myo5b (Myosin VB), Danio rerio

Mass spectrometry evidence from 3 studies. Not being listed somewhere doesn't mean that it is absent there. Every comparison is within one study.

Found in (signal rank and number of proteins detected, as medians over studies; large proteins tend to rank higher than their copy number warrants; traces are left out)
  atrium | #540 of 5300 (1 study)
  ventricle | #1200 of 5000 (1 study)
  sperm | #1600 of 4700 (1 study)
  larval trunk | #3300 of 5700 (1 study)